# Gpx5 Epididymal secretory glutathione peroxidase, Mus musculus

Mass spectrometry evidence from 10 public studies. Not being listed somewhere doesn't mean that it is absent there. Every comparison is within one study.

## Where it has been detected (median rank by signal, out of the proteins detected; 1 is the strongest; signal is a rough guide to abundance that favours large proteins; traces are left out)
sperm: #350 of 4200 (3 studies, 280 to 740)
kidney tubules: #440 of 5600 (1 study)
tendon: #530 of 2300 (1 study)
epididymal white adipose tissue: #1700 of 4600 (2 studies, 580 to 2900)
testis: #3700 of 8600 (1 study)

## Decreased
rapamycin vs control, in blood plasma of UM-HET3 mice: 1.6-fold (n=26)
5 days after Trypanosoma brucei brucei infection vs before infection, in haptoglobin-knockout mice, in blood plasma of haptoglobin-knockout mice: 2.1-fold (n=4)
12 days after Trypanosoma brucei brucei infection vs before infection, in control Black mice, in blood plasma of C57BL/6 (Black) mice: 2.3-fold (n=3)